Title: Oryza sativa LOC_Os03g50010 (Chloroplast outer membrane translocon subunit, putative, expressed)

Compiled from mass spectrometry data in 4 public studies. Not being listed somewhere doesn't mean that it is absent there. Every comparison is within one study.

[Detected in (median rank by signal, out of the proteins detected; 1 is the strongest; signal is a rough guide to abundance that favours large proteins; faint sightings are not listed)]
* leaf [no. 890 of 2900 (3 studies, 830 to 2600)]
* leaf (Oryza sativa with Magnaporthe oryzae) [no. 850 of 2300 (1 study)]
* shoot [no. 2900 of 4300 (1 study)]
* shoot (Oryza sativa with Rhizoctonia solani) [no. 3000 of 4300 (1 study)]